== Equus caballus CHMP1B Charged multivesicular body protein 1B ==

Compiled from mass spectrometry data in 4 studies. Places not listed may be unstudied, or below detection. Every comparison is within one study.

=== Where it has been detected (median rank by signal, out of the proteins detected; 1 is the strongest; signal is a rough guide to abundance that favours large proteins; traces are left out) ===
• articular cartilage | #700 of 3000 (1 study)
• superficial digital flexor tendon | #890 of 4600 (1 study)
• common digital extensor tendon | #1000 of 3800 (1 study)
• deep digital flexor tendon | #1000 of 3900 (1 study)
• left atrium | #1800 of 3100 (1 study)
• left ventricle | #2200 of 3600 (2 studies, 1400 to 3000)
• right atrium | #2400 of 3900 (2 studies, 1700 to 3100)